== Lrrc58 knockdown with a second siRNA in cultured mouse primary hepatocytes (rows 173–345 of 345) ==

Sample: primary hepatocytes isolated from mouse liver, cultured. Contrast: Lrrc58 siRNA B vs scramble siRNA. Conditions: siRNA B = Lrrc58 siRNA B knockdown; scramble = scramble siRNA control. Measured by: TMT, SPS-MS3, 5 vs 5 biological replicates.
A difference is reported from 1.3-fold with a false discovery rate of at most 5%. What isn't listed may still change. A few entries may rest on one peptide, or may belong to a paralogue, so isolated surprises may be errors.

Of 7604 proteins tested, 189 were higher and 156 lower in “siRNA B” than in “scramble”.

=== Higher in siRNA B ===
Pleckstrin homology domain-containing family G member 3 (Plekhg3): 1.4×, 5/5 agree, q=0.002; Coiled-coil domain-containing protein 174 (Ccdc174): 1.4×, 5/5 agree, q=0.003; 2'-5'-oligoadenylate synthase-like protein 1 (Oasl1): 1.4×, 5/5 agree, q=0.003; Serine/threonine-protein kinase Nek8 (Nek8): 1.4×, 5/5 agree, q=0.04; Telomeric repeat-binding factor 1 (Terf1): 1.4×, 5/5 agree, q=0.03; PHD and RING finger domain-containing protein 1 (Phrf1): 1.4×, 5/5 agree, q=0.02; Procollagen-lysine,2-oxoglutarate 5-dioxygenase 2 (Plod2): 1.4×, 5/5 agree, q=0.009; Renin receptor (Atp6ap2): 1.4×, 5/5 agree, q=0.0008; 14-3-3 protein sigma (Sfn): 1.4×, 5/5 agree, q=0.003; Phosducin-like protein 3 (Pdcl3): 1.4×, 5/5 agree, q=0.003; Malignant T-cell-amplified sequence 2 (Mcts2): 1.4×, 5/5 agree, q=0.02; Ileal sodium/bile acid cotransporter (Slc10a2): 1.4×, 5/5 agree, q=0.0001; Cytochrome c oxidase assembly protein COX19 (Cox19): 1.4×, 5/5 agree, q=0.005; Heat shock protein beta-1 (Hspb1): 1.4×, 5/5 agree, q=0.001; LIM domain-containing protein 2 (Limd2): 1.4×, 5/5 agree, q=0.0004; T-cell-specific guanine nucleotide triphosphate-binding protein 2 (Tgtp2): 1.4×, 5/5 agree, q=0.01; Aldehyde dehydrogenase family 3 member B1 (Aldh3b1): 1.4×, 5/5 agree, q=0.04.
Plexin-A1 (Plxna1): 1.4×, 5/5 agree, q=0.01; Tripartite motif-containing protein 12A (Trim12a): 1.4×, 5/5 agree, q=0.007; Solute carrier family 35 member F5 (Slc35f5): 1.4×, 5/5 agree, q=0.0003; Axin interactor, dorsalization-associated protein (Aida): 1.4×, 5/5 agree, q=0.02; Syndecan-2 (Sdc2): 1.4×, 5/5 agree, q=0.006; COP9 signalosome complex subunit 8 (Cops8): 1.4×, 5/5 agree, q=0.001; Leucine zipper putative tumor suppressor 2 (Lzts2): 1.4×, 5/5 agree, q=0.003; rRNA methyltransferase 1, mitochondrial (Mrm1): 1.4×, 5/5 agree, q=0.001; Ribosome production factor 1 (Rpf1): 1.4×, 5/5 agree, q=0.003; Coiled-coil domain-containing protein 85B (Ccdc85b): 1.4×, 5/5 agree, q=0.03; Pre-mRNA-splicing factor 38A (Prpf38a): 1.4×, 5/5 agree, q=0.003; S-adenosylmethionine-dependent nucleotide dehydratase RSAD2 (Rsad2): 1.4×, 4/5 agree, q=0.03; DNA replication licensing factor MCM5 (Mcm5): 1.4×, 5/5 agree, q=0.002; [Pyruvate dehydrogenase (acetyl-transferring)] kinase isozyme 4, mitochondrial (Pdk4): 1.4×, 5/5 agree, q=0.008; Interferon alpha-inducible protein 27-like protein 2B (Ifi27l2b): 1.4×, 5/5 agree, q=0.008; E3 ubiquitin-protein ligase RNF13 (Rnf13): 1.4×, 5/5 agree, q=0.01; Ubiquitin-conjugating enzyme E2 B (Ube2b): 1.4×, 5/5 agree, q=0.001.
Tuftelin (Tuft1): 1.4×, 5/5 agree, q=0.004; High mobility group protein B3 (Hmgb3): 1.4×, 5/5 agree, q=0.0005; Reticulophagy regulator 1 (Retreg1): 1.4×, 5/5 agree, q=0.001; Nuclear autoantigenic sperm protein (Nasp): 1.4×, 5/5 agree, q=0.004; TSC22 domain family protein 1 (Tsc22d1): 1.4×, 5/5 agree, q=0.02; cAMP-regulated phosphoprotein 19 (Arpp19): 1.4×, 5/5 agree, q=0.04; Disabled homolog 2-interacting protein (Dab2ip): 1.4×, 5/5 agree, q=0.0006; 5'-nucleotidase (Nt5e): 1.4×, 5/5 agree, q=0.0007; Pyrroline-5-carboxylate reductase 2 (Pycr2): 1.4×, 5/5 agree, q=0.0006; Sodium-dependent phosphate transporter 1 (Slc20a1): 1.4×, 5/5 agree, q=0.0005; Predicted gene 43302 (Gm43302): 1.4×, 5/5 agree, q=0.001; Deoxycytidine kinase (Dck): 1.4×, 5/5 agree, q=0.001; DNA-binding protein Rfx5 (Rfx5): 1.3×, 5/5 agree, q=0.005; Plasminogen activator inhibitor 1 (Serpine1): 1.3×, 5/5 agree, q=0.0006; Transmembrane protein 222 (Tmem222): 1.3×, 5/5 agree, q=0.03; Protein phosphatase 1 regulatory subunit 16A (Ppp1r16a): 1.3×, 5/5 agree, q=0.02; CST complex subunit TEN1 (Ten1): 1.3×, 5/5 agree, q=0.01.
DNA ligase 1 (Lig1): 1.3×, 5/5 agree, q=0.01; Cytospin-B (Specc1): 1.3×, 5/5 agree, q=7e-05; 8-oxo-dGDP phosphatase NUDT18 (Nudt18): 1.3×, 5/5 agree, q=0.005; Hypermethylated in cancer 2 protein (Hic2): 1.3×, 5/5 agree, q=0.001; GEM-interacting protein (Gmip): 1.3×, 5/5 agree, q=0.05; Jupiter microtubule associated homolog 2 (Jpt2): 1.3×, 5/5 agree, q=0.02; Purine nucleoside phosphorylase LACC1 (Lacc1): 1.3×, 5/5 agree, q=0.01; SH3 domain-binding glutamic acid-rich-like protein 3 (Sh3bgrl3): 1.3×, 5/5 agree, q=0.008; tRNA N(3)-cytidine methyltransferase METTL8, mitochondrial (Mettl8): 1.3×, 5/5 agree, q=0.002; CST complex subunit CTC1 (Ctc1): 1.3×, 5/5 agree, q=0.002; Vasopressin V1a receptor (Avpr1a): 1.3×, 5/5 agree, q=0.02; Protein-tyrosine sulfotransferase 2 (Tpst2): 1.3×, 5/5 agree, q=0.01; MAP7 domain-containing protein 1 (Map7d1): 1.3×, 5/5 agree, q=0.003; H(+)/Cl(-) exchange transporter 5 (Clcn5): 1.3×, 5/5 agree, q=0.01; E3 ubiquitin-protein ligase Mdm2 (Mdm2): 1.3×, 5/5 agree, q=0.004; Glucose-6-phosphate 1-dehydrogenase X (G6pdx): 1.3×, 5/5 agree, q=0.0003; 5-aminolevulinate synthase, non-specific, mitochondrial (Alas1): 1.3×, 5/5 agree, q=0.0004.
cAMP-dependent protein kinase catalytic subunit PRKX (Prkx): 1.3×, 5/5 agree, q=0.002; Ketimine reductase mu-crystallin (Crym): 1.3×, 5/5 agree, q=0.005; Beta-crystallin B3 (Crybb3): 1.3×, 5/5 agree, q=0.002; Volume-regulated anion channel subunit LRRC8D (Lrrc8d): 1.3×, 5/5 agree, q=0.001; SUZ RNA-binding domain-containing (Szrd1): 1.3×, 5/5 agree, q=0.005; Beta-2-microglobulin (B2m): 1.3×, 5/5 agree, q=0.02; Histone acetyltransferase KAT2B (Kat2b): 1.3×, 5/5 agree, q=0.04; Coiled-coil-helix-coiled-coil-helix domain-containing protein 7 (Chchd7): 1.3×, 5/5 agree, q=0.002; Chloride intracellular channel protein 4 (Clic4): 1.3×, 5/5 agree, q=0.001; Peroxiredoxin-2 (Prdx2): 1.3×, 5/5 agree, q=0.004; Alkaline phosphatase, tissue-nonspecific isozyme (Alpl): 1.3×, 5/5 agree, q=0.02; Bromodomain and WD repeat-containing protein 1 (Brwd1): 1.3×, 5/5 agree, q=0.007; Cilia- and flagella-associated protein 251 (Cfap251): 1.3×, 5/5 agree, q=0.04; CD276 antigen (Cd276): 1.3×, 5/5 agree, q=0.003; Beta-arrestin-2 (Arrb2): 1.3×, 5/5 agree, q=0.002; Nicotinamide phosphoribosyltransferase (Nampt): 1.3×, 5/5 agree, q=0.008; Serine incorporator 3 (Serinc3): 1.3×, 5/5 agree, q=0.003.
Serine protease inhibitor A3N (Serpina3n): 1.3×, 5/5 agree, q=0.005; EKC/KEOPS complex subunit Tp53rkb (Tp53rkb): 1.3×, 5/5 agree, q=0.009; Lactadherin (Mfge8): 1.3×, 5/5 agree, q=0.0003; Carbonyl reductase [NADPH] 3 (Cbr3): 1.3×, 5/5 agree, q=9e-05; CD2-associated protein (Cd2ap): 1.3×, 5/5 agree, q=0.0003; Synaptopodin (Synpo): 1.3×, 5/5 agree, q=0.0005; ERO1-like protein alpha (Ero1a): 1.3×, 5/5 agree, q=0.0004; Serine protease inhibitor A3M (Serpina3m): 1.3×, 5/5 agree, q=0.002; Tissue alpha-L-fucosidase (Fuca1): 1.3×, 5/5 agree, q=0.04; Peptidyl-prolyl cis-trans isomerase NIMA-interacting 4 (Pin4): 1.3×, 5/5 agree, q=0.008; Apolipoprotein A-IV (Apoa4): 1.3×, 5/5 agree, q=0.005; DnaJ homolog subfamily B member 4 (Dnajb4): 1.3×, 5/5 agree, q=0.003; Cyclin-dependent kinase 4 inhibitor B (Cdkn2b): 1.3×, 5/5 agree, q=0.03; Pleckstrin homology-like domain, family B, member 3 (Phldb3): 1.3×, 5/5 agree, q=0.003; Thioredoxin-like protein 4B (Txnl4b): 1.3×, 5/5 agree, q=0.004; Lymphocyte antigen 6D (Ly6d): 1.3×, 5/5 agree, q=0.004; Thioredoxin reductase-like selenoprotein T (Selenot): 1.3×, 5/5 agree, q=0.01.
Transmembrane gamma-carboxyglutamic acid protein 4 (Prrg4): 1.3×, 5/5 agree, q=0.03.

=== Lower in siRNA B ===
Rab-interacting lysosomal protein (Rilp): 1.4×, 5/5 agree, q=0.0003; Methylenetetrahydrofolate reductase (NADPH) (Mthfr): 1.4×, 5/5 agree, q=0.01; Alpha-2-HS-glycoprotein (Ahsg): 1.4×, 5/5 agree, q=0.0005; Mediator of RNA polymerase II transcription subunit 6 (Med6): 1.4×, 5/5 agree, q=0.03; Large ribosomal subunit protein eL15 (Rpl15): 1.4×, 5/5 agree, q=0.002; Receptor-transporting protein 3 (Rtp3): 1.4×, 5/5 agree, q=0.003; Protein tyrosine phosphatase type IVA 2 (Ptp4a2): 1.4×, 5/5 agree, q=0.006; Ras-related protein Rab-4A (Rab4a): 1.4×, 5/5 agree, q=4e-05; Forkhead box protein J3 (Foxj3): 1.4×, 5/5 agree, q=0.02; RUN and FYVE domain-containing protein 2 (Rufy2): 1.4×, 5/5 agree, q=0.0002; ADP-ribosylation factor-like protein 15 (Arl15): 1.4×, 5/5 agree, q=0.01; Basement membrane-specific heparan sulfate proteoglycan core protein (Hspg2): 1.4×, 5/5 agree, q=0.005; Transformer-2 protein homolog beta (Tra2b): 1.4×, 5/5 agree, q=0.03; Max-like protein X (Mlx): 1.4×, 5/5 agree, q=0.001; Tyrosine aminotransferase (Tat): 1.4×, 5/5 agree, q=0.005; ATP-binding cassette sub-family G member 5 (Abcg5): 1.4×, 5/5 agree, q=0.02; Serine palmitoyltransferase 1 (Sptlc1): 1.4×, 5/5 agree, q=4e-05; Rho-related GTP-binding protein RhoU (Rhou): 1.4×, 5/5 agree, q=0.005; WASP homolog-associated protein with actin, membranes and microtubules (Whamm): 1.4×, 5/5 agree, q=0.005; Pleckstrin homology domain-containing family A member 1 (Plekha1): 1.4×, 5/5 agree, q=0.01; AHNAK nucleoprotein (desmoyokin) (Ahnak): 1.4×, 5/5 agree, q=0.0009; Protein phosphatase 1 regulatory subunit 3B (Ppp1r3b): 1.4×, 5/5 agree, q=0.04; Bcl-2-like protein 13 (Bcl2l13): 1.4×, 5/5 agree, q=0.02; Ribonuclease 4 (Rnase4): 1.4×, 5/5 agree, q=0.02; G-patch domain and KOW motifs-containing protein (Gpkow): 1.4×, 5/5 agree, q=0.0003; mRNA decay activator protein ZFP36 (Zfp36): 1.4×, 5/5 agree, q=0.01; Solute carrier family 2, facilitated glucose transporter member 2 (Slc2a2): 1.4×, 5/5 agree, q=0.03; KN motif and ankyrin repeat domains 1 (Kank1): 1.4×, 5/5 agree, q=0.0005.
Four and a half LIM domains protein 2 (Fhl2): 1.4×, 5/5 agree, q=0.02; Predicted gene 4788 (Gm4788): 1.3×, 5/5 agree, q=0.02; Carbohydrate-responsive element-binding protein (Mlxipl): 1.3×, 5/5 agree, q=0.005; LYR motif-containing protein 4 (Lyrm4): 1.3×, 5/5 agree, q=0.01; Peptidyl-prolyl cis-trans isomerase G (Ppig): 1.3×, 5/5 agree, q=0.01; IgG receptor FcRn large subunit p51 (Fcgrt): 1.3×, 5/5 agree, q=0.009; GTP-binding protein RAD (Rrad): 1.3×, 5/5 agree, q=0.0007; Large ribosomal subunit protein eL28 (Rpl28): 1.3×, 5/5 agree, q=0.02; Polycomb protein EED (Eed): 1.3×, 5/5 agree, q=0.002; Inter-alpha-trypsin inhibitor heavy chain H2 (Itih2): 1.3×, 5/5 agree, q=0.01; Solute carrier family 41 member 3 (Slc41a3): 1.3×, 5/5 agree, q=0.02; Growth factor receptor-bound protein 10 (Grb10): 1.3×, 5/5 agree, q=0.003; Leukemia inhibitory factor receptor (Lifr): 1.3×, 5/5 agree, q=0.03; Amphiregulin (Areg): 1.3×, 5/5 agree, q=0.02; Glycogen [starch] synthase, liver (Gys2): 1.3×, 5/5 agree, q=0.001; D-3-phosphoglycerate dehydrogenase (Phgdh): 1.3×, 5/5 agree, q=0.002; Basic helix-loop-helix ARNT-like protein 1 (Bmal1): 1.3×, 5/5 agree, q=0.01; Asparagine synthetase [glutamine-hydrolyzing] (Asns): 1.3×, 5/5 agree, q=0.0008; Proprotein convertase subtilisin/kexin type 9 (Pcsk9): 1.3×, 5/5 agree, q=0.0008; Sortilin (Sort1): 1.3×, 5/5 agree, q=0.05; Acyl carrier protein, mitochondrial (Ndufab1): 1.3×, 5/5 agree, q=0.05; Complement component C8 beta chain (C8b): 1.3×, 5/5 agree, q=0.01; ATP synthase peripheral stalk subunit b, mitochondrial (Atp5pb): 1.3×, 5/5 agree, q=0.01; Mitochondrial fission process protein 1 (Mtfp1): 1.3×, 5/5 agree, q=0.007; Ras-related protein Rap-1A (Rap1a): 1.3×, 5/5 agree, q=0.0003; Pregnancy zone protein (Pzp): 1.3×, 5/5 agree, q=0.02; Endothelin-converting enzyme 1 (Ece1): 1.3×, 5/5 agree, q=0.02; Cytochrome P450 2C37 (Cyp2c37): 1.3×, 5/5 agree, q=0.009.
Galectin-3 (Lgals3): 1.3×, 5/5 agree, q=0.02; Calcium/calmodulin-dependent protein kinase kinase 2 (Camkk2): 1.3×, 5/5 agree, q=0.03; Prolow-density lipoprotein receptor-related protein 1 (Lrp1): 1.3×, 5/5 agree, q=0.02; Zinc-alpha-2-glycoprotein (Azgp1): 1.3×, 5/5 agree, q=0.009; Cytochrome P450 3A11 (Cyp3a11): 1.3×, 5/5 agree, q=0.02; Eukaryotic elongation factor 2 kinase (Eef2k): 1.3×, 5/5 agree, q=0.03; Retinoic acid receptor RXR-beta (Rxrb): 1.3×, 5/5 agree, q=0.006; Cytochrome P450 1A2 (Cyp1a2): 1.3×, 5/5 agree, q=0.01; Complement component C8 alpha chain (C8a): 1.3×, 5/5 agree, q=0.007; Phosphorylase b kinase regulatory subunit beta (Phkb): 1.3×, 5/5 agree, q=0.001; SAM and SH3 domain-containing protein 1 (Sash1): 1.3×, 5/5 agree, q=0.02; Large ribosomal subunit protein eL8 (Rpl7a): 1.3×, 5/5 agree, q=0.01; Small COPII coat GTPase SAR1B (Sar1b): 1.3×, 5/5 agree, q=0.0002; Complement C4-B (C4b): 1.3×, 5/5 agree, q=0.007.